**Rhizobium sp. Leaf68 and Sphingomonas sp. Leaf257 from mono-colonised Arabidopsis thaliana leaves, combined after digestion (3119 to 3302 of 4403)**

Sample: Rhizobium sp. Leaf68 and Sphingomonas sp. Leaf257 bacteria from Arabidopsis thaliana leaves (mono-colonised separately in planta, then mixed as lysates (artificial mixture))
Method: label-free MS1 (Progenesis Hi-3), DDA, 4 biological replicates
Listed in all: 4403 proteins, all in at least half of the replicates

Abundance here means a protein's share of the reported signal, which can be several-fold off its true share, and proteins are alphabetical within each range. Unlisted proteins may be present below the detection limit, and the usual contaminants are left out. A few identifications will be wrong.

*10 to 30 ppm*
Gene or accession	Name	Organism
1736231.3.peg.1028	hypothetical protein	Rhizobium sp. Leaf68
1736231.3.peg.1183	hypothetical protein	Rhizobium sp. Leaf68
1736231.3.peg.1222	hypothetical protein	Rhizobium sp. Leaf68
1736231.3.peg.1310	Transcriptional regulator, MarR family	Rhizobium sp. Leaf68
1736231.3.peg.1341		Rhizobium sp. Leaf68
1736231.3.peg.135	Thymidylate kinase (EC 2.7.4.9)	Rhizobium sp. Leaf68
1736231.3.peg.1409	hypothetical protein	Rhizobium sp. Leaf68
1736231.3.peg.1578	Periplasmic hemin-binding protein	Rhizobium sp. Leaf68
1736231.3.peg.1607	FIG01031092: hypothetical protein	Rhizobium sp. Leaf68
1736231.3.peg.1687	L-arabinose ABC transporter, permease protein AraH	Rhizobium sp. Leaf68
1736231.3.peg.169	Precorrin-2 oxidase (EC 1.3.1.76) @ Sirohydrochlorin ferrochelatase activity of CysG (EC 4.99.1.4) / Uroporphyrinogen-III methyltransferase (EC 2.1.1.107)	Rhizobium sp. Leaf68
1736231.3.peg.1795	hypothetical protein	Rhizobium sp. Leaf68
1736231.3.peg.1861	hypothetical protein	Rhizobium sp. Leaf68
1736231.3.peg.1866	hypothetical protein	Rhizobium sp. Leaf68
1736231.3.peg.1898	N-acylglucosamine 2-epimerase (EC 5.1.3.8)	Rhizobium sp. Leaf68
1736231.3.peg.19	Nitrogen assimilation regulatory protein Nac	Rhizobium sp. Leaf68
1736231.3.peg.1934	L-carnitine dehydratase/bile acid-inducible protein F	Rhizobium sp. Leaf68
1736231.3.peg.2033	hypothetical protein	Rhizobium sp. Leaf68
1736231.3.peg.2152	hypothetical protein	Rhizobium sp. Leaf68
1736231.3.peg.2332	Ribitol 2-dehydrogenase (EC 1.1.1.56)	Rhizobium sp. Leaf68
1736231.3.peg.2445	Segregation and condensation protein B	Rhizobium sp. Leaf68
1736231.3.peg.2705	3-hydroxyisobutyryl-CoA hydrolase (EC 3.1.2.4)	Rhizobium sp. Leaf68
1736231.3.peg.2921	T6SS component TssA (ImpA)	Rhizobium sp. Leaf68
1736231.3.peg.3028	Magnesium and cobalt efflux protein CorC	Rhizobium sp. Leaf68
1736231.3.peg.3042	DNA mismatch repair protein MutS	Rhizobium sp. Leaf68
1736231.3.peg.3045	RNA methyltransferase Atu0341	Rhizobium sp. Leaf68
1736231.3.peg.3046	SAM-dependent methyltransferase	Rhizobium sp. Leaf68
1736231.3.peg.3139	Prephenate dehydratase (EC 4.2.1.51)	Rhizobium sp. Leaf68
1736231.3.peg.3163	Carbon-nitrogen hydrolase	Rhizobium sp. Leaf68
1736231.3.peg.3229	Phosphonate ABC transporter ATP-binding protein PhnC (TC 3.A.1.9.1)	Rhizobium sp. Leaf68
1736231.3.peg.3537	Glycerol-3-phosphate ABC transporter, ATP-binding protein UgpC (TC 3.A.1.1.3)	Rhizobium sp. Leaf68
1736231.3.peg.3675	Methyl-accepting chemotaxis sensor/transducer protein	Rhizobium sp. Leaf68
1736231.3.peg.4160	Putative oxidoreductase	Rhizobium sp. Leaf68
1736231.3.peg.4167	ABC transporter, ATP-binding protein (cluster 1, maltose/g3p/polyamine/iron)	Rhizobium sp. Leaf68
1736231.3.peg.4208	hypothetical protein	Rhizobium sp. Leaf68
1736231.3.peg.4223	Nitrate ABC transporter, substrate-binding protein	Rhizobium sp. Leaf68
1736231.3.peg.4228	Nitrite reductase	Rhizobium sp. Leaf68
1736231.3.peg.4267	2,4-diketo-3-deoxy-L-fuconate hydrolase	Rhizobium sp. Leaf68
1736231.3.peg.4284	Anhydro-N-acetylmuramic acid kinase (EC 2.7.1.170)	Rhizobium sp. Leaf68
1736231.3.peg.4286	Exodeoxyribonuclease VII large subunit (EC 3.1.11.6)	Rhizobium sp. Leaf68
1736231.3.peg.43	ATP-dependent DNA helicase RecG (EC 3.6.4.12)	Rhizobium sp. Leaf68
1736231.3.peg.4338	ABC transporter, ATP-binding protein (cluster 13, osmolytes)	Rhizobium sp. Leaf68
1736231.3.peg.4475	Chemotaxis regulator - transmits chemoreceptor signals to flagellar motor components CheY	Rhizobium sp. Leaf68
1736231.3.peg.4511	ATP-dependent, 3'-5' DNA helicase with strand annealing activity	Rhizobium sp. Leaf68
1736231.3.peg.4613	Long-chain-fatty-acid--CoA ligase (EC 6.2.1.3)	Rhizobium sp. Leaf68
1736231.3.peg.506	Ser-tRNA(Ala) deacylase @ Gly-tRNA(Ala) deacylase	Rhizobium sp. Leaf68
1736309.3.peg.102	L-fuconate dehydratase (EC 4.2.1.68), type 2	Sphingomonas sp. Leaf257
1736309.3.peg.1125	hypothetical protein	Sphingomonas sp. Leaf257
1736309.3.peg.1167	hypothetical protein	Sphingomonas sp. Leaf257
1736309.3.peg.1265	Methylenetetrahydrofolate--tRNA-(uracil-5-)-methyltransferase TrmFO (EC 2.1.1.74)	Sphingomonas sp. Leaf257
1736309.3.peg.1266	hypothetical protein	Sphingomonas sp. Leaf257
1736309.3.peg.1428	Nicotinate-nucleotide--dimethylbenzimidazole phosphoribosyltransferase (EC 2.4.2.21)	Sphingomonas sp. Leaf257
1736309.3.peg.1761	2-dehydro-3-deoxyphosphogalactonate aldolase (EC 4.1.2.21)	Sphingomonas sp. Leaf257
1736309.3.peg.1779	Uncharacterized iron-regulated membrane protein	Sphingomonas sp. Leaf257
1736309.3.peg.1815	Phosphoserine phosphatase (EC 3.1.3.3)	Sphingomonas sp. Leaf257
1736309.3.peg.1905	Kup system potassium uptake protein	Sphingomonas sp. Leaf257
1736309.3.peg.1914	Aminomethyltransferase	Sphingomonas sp. Leaf257
1736309.3.peg.1943	FIG00820637:: Acyl dehydratase	Sphingomonas sp. Leaf257
1736309.3.peg.2552	hypothetical protein	Sphingomonas sp. Leaf257
1736309.3.peg.2761	Potassium efflux system KefA protein / Small-conductance mechanosensitive channel	Sphingomonas sp. Leaf257
1736309.3.peg.323	CCA tRNA nucleotidyltransferase (EC 2.7.7.72)	Sphingomonas sp. Leaf257
1736309.3.peg.33	hypothetical protein	Sphingomonas sp. Leaf257
1736309.3.peg.3321	hypothetical protein	Sphingomonas sp. Leaf257
1736309.3.peg.333	High-affinity choline uptake protein BetT	Sphingomonas sp. Leaf257
1736309.3.peg.3504	Rod shape-determining protein MreC	Sphingomonas sp. Leaf257
1736309.3.peg.364	Spacial regulator of FtsZ polymerization, MipZ	Sphingomonas sp. Leaf257
1736309.3.peg.3747	Ferredoxin reductase	Sphingomonas sp. Leaf257
1736309.3.peg.3769	Mobile element protein	Sphingomonas sp. Leaf257
1736309.3.peg.3907	hypothetical protein	Sphingomonas sp. Leaf257
1736309.3.peg.4037	hypothetical protein	Sphingomonas sp. Leaf257
1736309.3.peg.991	COG2740: Predicted nucleic-acid-binding protein implicated in transcription termination / Ribosomal protein L7Ae family protein YlxQ	Sphingomonas sp. Leaf257

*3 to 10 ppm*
Gene or accession	Protein	Organism
1736231.3.peg.1009	ATP phosphoribosyltransferase regulatory subunit (EC 2.4.2.17)	Rhizobium sp. Leaf68
1736231.3.peg.1016	hypothetical protein	Rhizobium sp. Leaf68
1736231.3.peg.1026	Uncharacterized membrane-anchored protein	Rhizobium sp. Leaf68
1736231.3.peg.1032	Glutamate--cysteine ligase (EC 6.3.2.2)	Rhizobium sp. Leaf68
1736231.3.peg.104	FIG007785: exported protein	Rhizobium sp. Leaf68
1736231.3.peg.105		Rhizobium sp. Leaf68
1736231.3.peg.1113	Flagellin protein FlaA	Rhizobium sp. Leaf68
1736231.3.peg.1165	hypothetical protein	Rhizobium sp. Leaf68
1736231.3.peg.117	Multidomain signal transduction protein including CheB-like methylesterase, CheR-like methyltransferase and BaeS-like histidine kinase	Rhizobium sp. Leaf68
1736231.3.peg.1441	Response regulator	Rhizobium sp. Leaf68
1736231.3.peg.1445	16 kDa heat shock protein A	Rhizobium sp. Leaf68
1736231.3.peg.150	Similar to phosphoglycolate phosphatase, clustered with ribosomal large subunit pseudouridine synthase C	Rhizobium sp. Leaf68
1736231.3.peg.1512	K(+)/H(+) antiporter NhaP2	Rhizobium sp. Leaf68
1736231.3.peg.1666	Arsenate reductase (EC 1.20.4.4) thioredoxin-coupled, LMWP family	Rhizobium sp. Leaf68
1736231.3.peg.1673	MBL-fold metallo-hydrolase superfamily	Rhizobium sp. Leaf68
1736231.3.peg.1675	hypothetical protein	Rhizobium sp. Leaf68
1736231.3.peg.1711	Ureidoglycolate lyase (EC 4.3.2.3)	Rhizobium sp. Leaf68
1736231.3.peg.1732	Methionine aminopeptidase (EC 3.4.11.18)	Rhizobium sp. Leaf68
1736231.3.peg.1753	Pseudoazurin	Rhizobium sp. Leaf68
1736231.3.peg.1816	ABC-type amino acid transport/signal transduction system, periplasmic component/domain	Rhizobium sp. Leaf68
1736231.3.peg.1938	hypothetical protein	Rhizobium sp. Leaf68
1736231.3.peg.1976	EAL domain protein	Rhizobium sp. Leaf68
1736231.3.peg.2143	Hypothetical sugar kinase in cluster with indigoidine synthase indA, PfkB family of kinases	Rhizobium sp. Leaf68
1736231.3.peg.238	Transcriptional regulator, MerR family	Rhizobium sp. Leaf68
1736231.3.peg.248	Nucleoside ABC transporter, ATP-binding protein	Rhizobium sp. Leaf68
1736231.3.peg.2597	Two-component system sensor histidine kinase	Rhizobium sp. Leaf68
1736231.3.peg.2617	ABC transporter, ATP-binding protein (cluster 1, maltose/g3p/polyamine/iron)	Rhizobium sp. Leaf68
1736231.3.peg.2623	Chemotaxis regulator - transmits chemoreceptor signals to flagellar motor components CheY	Rhizobium sp. Leaf68
1736231.3.peg.264	Lipid A biosynthesis lauroyl acyltransferase (EC 2.3.1.241)	Rhizobium sp. Leaf68
1736231.3.peg.2662	hypothetical protein	Rhizobium sp. Leaf68
1736231.3.peg.2667	hypothetical protein	Rhizobium sp. Leaf68
1736231.3.peg.2695	Dihydrolipoamide acyltransferase component of branched-chain alpha-keto acid dehydrogenase complex (EC 2.3.1.168)	Rhizobium sp. Leaf68
1736231.3.peg.2728	ABC transporter, permease protein (cluster 3, basic aa/glutamine/opines) / ABC transporter, ATP-binding protein (cluster 3, basic aa/glutamine/opines)	Rhizobium sp. Leaf68
1736231.3.peg.2729	NAD binding oxidoreductase	Rhizobium sp. Leaf68
1736231.3.peg.2797	Nucleoside ABC transporter, substrate-binding protein	Rhizobium sp. Leaf68
1736231.3.peg.2829	hypothetical protein	Rhizobium sp. Leaf68
1736231.3.peg.2834	ABC transporter, substrate-binding protein (cluster 1, maltose/g3p/polyamine/iron)	Rhizobium sp. Leaf68
1736231.3.peg.2883	Nitrilotriacetate monooxygenase component A (EC 1.14.13.-)	Rhizobium sp. Leaf68
1736231.3.peg.2920	T6SS component TssB (ImpB/VipA)	Rhizobium sp. Leaf68
1736231.3.peg.2926	hypothetical protein	Rhizobium sp. Leaf68
1736231.3.peg.2956	4-hydroxythreonine-4-phosphate dehydrogenase (EC 1.1.1.262)	Rhizobium sp. Leaf68
1736231.3.peg.3035	tRNA threonylcarbamoyladenosine biosynthesis protein TsaB	Rhizobium sp. Leaf68
1736231.3.peg.3069	Adenosine deaminase (EC 3.5.4.4)	Rhizobium sp. Leaf68
1736231.3.peg.3236	Alpha-D-ribose 1-methylphosphonate 5-triphosphate synthase subunit PhnH (EC 2.7.8.37)	Rhizobium sp. Leaf68
1736231.3.peg.327	Mlr0789 protein	Rhizobium sp. Leaf68
1736231.3.peg.3292	Transcriptional regulator, MarR family	Rhizobium sp. Leaf68
1736231.3.peg.3297	Prevent host death protein, Phd antitoxin	Rhizobium sp. Leaf68
1736231.3.peg.3356	Multiple polyol-specific dehydrogenase (EC 1.1.1.-)	Rhizobium sp. Leaf68
1736231.3.peg.3447	Thioesterase	Rhizobium sp. Leaf68
1736231.3.peg.3453	Iron-regulated protein A precursor	Rhizobium sp. Leaf68
1736231.3.peg.3549	Proline dipeptidase (EC 3.4.13.9)	Rhizobium sp. Leaf68
1736231.3.peg.3576	Haloacid dehalogenase, type II (EC 3.8.1.2)	Rhizobium sp. Leaf68
1736231.3.peg.378	Ligand-binding SRPBCC domain protein family	Rhizobium sp. Leaf68
1736231.3.peg.3840	CarD-like transcriptional regulator	Rhizobium sp. Leaf68
1736231.3.peg.3854	4Fe-4S dicluster fused with DUF3470	Rhizobium sp. Leaf68
1736231.3.peg.3879	L-fuconate dehydratase (EC 4.2.1.68)	Rhizobium sp. Leaf68
1736231.3.peg.4082	hypothetical protein	Rhizobium sp. Leaf68
1736231.3.peg.4213	Chemotaxis response regulator protein-glutamate methylesterase CheB (EC 3.1.1.61)	Rhizobium sp. Leaf68
1736231.3.peg.4240	hypothetical protein	Rhizobium sp. Leaf68
1736231.3.peg.4289	Hydrolase, HAD superfamily	Rhizobium sp. Leaf68
1736231.3.peg.4305	Transcriptional regulator, GntR family	Rhizobium sp. Leaf68
1736231.3.peg.4392	L-cystine ABC transporter, ATP-binding protein TcyC	Rhizobium sp. Leaf68
1736231.3.peg.4488	hypothetical protein	Rhizobium sp. Leaf68
1736231.3.peg.4516	SAM-dependent methyltransferase	Rhizobium sp. Leaf68
1736231.3.peg.4531	Cold shock protein of CSP family	Rhizobium sp. Leaf68
1736231.3.peg.573	Replicative DNA helicase (DnaB) (EC 3.6.4.12)	Rhizobium sp. Leaf68
1736231.3.peg.765		Rhizobium sp. Leaf68
1736231.3.peg.795	hypothetical protein	Rhizobium sp. Leaf68
1736231.3.peg.813	hypothetical protein	Rhizobium sp. Leaf68
1736231.3.peg.836	Sulfate adenylyltransferase subunit 2 (EC 2.7.7.4)	Rhizobium sp. Leaf68
1736231.3.peg.837	Sulfate adenylyltransferase subunit 1 (EC 2.7.7.4)	Rhizobium sp. Leaf68
1736231.3.peg.898	Hydrolase	Rhizobium sp. Leaf68
1736231.3.peg.979	DNA mismatch repair protein MutL	Rhizobium sp. Leaf68
1736309.3.peg.1004	hypothetical protein	Sphingomonas sp. Leaf257
1736309.3.peg.1141	Ferredoxin reductase	Sphingomonas sp. Leaf257
1736309.3.peg.1165	CzcABC family efflux RND transporter, transmembrane protein	Sphingomonas sp. Leaf257
1736309.3.peg.1206	Multicopper oxidase	Sphingomonas sp. Leaf257
1736309.3.peg.1403	Oxygen-independent coproporphyrinogen-III oxidase-like protein YggW	Sphingomonas sp. Leaf257
1736309.3.peg.1693	Phage shock protein B	Sphingomonas sp. Leaf257
1736309.3.peg.179	hypothetical protein	Sphingomonas sp. Leaf257
1736309.3.peg.1831	Lactoylglutathione lyase and related lyases	Sphingomonas sp. Leaf257
1736309.3.peg.1847	hypothetical protein	Sphingomonas sp. Leaf257
1736309.3.peg.1861	Deoxyguanosinetriphosphate triphosphohydrolase (EC 3.1.5.1)	Sphingomonas sp. Leaf257
1736309.3.peg.1865	hypothetical protein	Sphingomonas sp. Leaf257
1736309.3.peg.1871	UDP-N-acetylmuramoyl-L-alanine--D-glutamate ligase (EC 6.3.2.9)	Sphingomonas sp. Leaf257
1736309.3.peg.1967	Glycosyl transferase, group 1	Sphingomonas sp. Leaf257
1736309.3.peg.200	Lipopolysaccharide export system permease protein LptG	Sphingomonas sp. Leaf257
1736309.3.peg.219	Uncharacterized deacetylase	Sphingomonas sp. Leaf257
1736309.3.peg.2383		Sphingomonas sp. Leaf257
1736309.3.peg.247	hypothetical protein	Sphingomonas sp. Leaf257
1736309.3.peg.2669	hypothetical protein	Sphingomonas sp. Leaf257
1736309.3.peg.2816	hypothetical protein	Sphingomonas sp. Leaf257
1736309.3.peg.2833	YoeB toxin protein	Sphingomonas sp. Leaf257
1736309.3.peg.2945	hypothetical protein	Sphingomonas sp. Leaf257
1736309.3.peg.3010	hypothetical protein	Sphingomonas sp. Leaf257
1736309.3.peg.3031	Adenosylmethionine-8-amino-7-oxononanoate aminotransferase (EC 2.6.1.62)	Sphingomonas sp. Leaf257
1736309.3.peg.3061	16S rRNA (uracil(1498)-N(3))-methyltransferase (EC 2.1.1.193)	Sphingomonas sp. Leaf257
1736309.3.peg.3242	RND efflux system, inner membrane transporter	Sphingomonas sp. Leaf257
1736309.3.peg.3243	probable membrane protein STY4873	Sphingomonas sp. Leaf257
1736309.3.peg.3344	hypothetical protein	Sphingomonas sp. Leaf257
1736309.3.peg.3502	DNA mismatch repair protein MutL	Sphingomonas sp. Leaf257
1736309.3.peg.3650	Anhydro-N-acetylmuramic acid kinase (EC 2.7.1.170)	Sphingomonas sp. Leaf257
1736309.3.peg.3652	hypothetical protein	Sphingomonas sp. Leaf257
1736309.3.peg.3730		Sphingomonas sp. Leaf257
1736309.3.peg.3785	Peptide chain release factor 1	Sphingomonas sp. Leaf257
1736309.3.peg.4030	hypothetical protein	Sphingomonas sp. Leaf257
1736309.3.peg.4134	MBL-fold metallo-hydrolase superfamily	Sphingomonas sp. Leaf257
1736309.3.peg.4153	hypothetical protein	Sphingomonas sp. Leaf257
1736309.3.peg.502	RNA binding S1 domain protein	Sphingomonas sp. Leaf257
1736309.3.peg.524	Candidate 1: dienelactone hydrolase	Sphingomonas sp. Leaf257
1736309.3.peg.64	UDP-N-acetylglucosamine 2-epimerase (EC 5.1.3.14)	Sphingomonas sp. Leaf257
1736309.3.peg.700	Acetyltransferase, GNAT family	Sphingomonas sp. Leaf257
1736309.3.peg.813	predicted 2-keto-3-deoxyxylonate dehydratase	Sphingomonas sp. Leaf257